hCG_2039566 (Histone H2A) in Homo sapiens

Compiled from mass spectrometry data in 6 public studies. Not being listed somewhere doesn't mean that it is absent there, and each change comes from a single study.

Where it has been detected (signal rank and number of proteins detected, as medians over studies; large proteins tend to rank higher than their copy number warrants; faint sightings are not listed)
gingival fibroblasts (Homo sapiens with Human alphaherpesvirus 1): #5 of 5200 (1 study)
tooth dentine: #21 of 120 (1 study)
iPSC-derived astrocytes (Homo sapiens with JC polyomavirus): #560 of 7600 (1 study)

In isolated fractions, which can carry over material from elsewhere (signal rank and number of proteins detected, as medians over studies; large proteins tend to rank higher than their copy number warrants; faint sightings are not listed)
kidney organoids, extracellular matrix: #2 of 3500 (1 study)
kidney organoids, cellular fraction: #30 of 4100 (1 study)
Man-13 embryonic stem cells, culture medium: #200 of 2300 (1 study)

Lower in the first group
heat shock (0 h recovery) vs mock shock [NP-40-soluble proteins of human K562 cells]: 1.5x (n=3)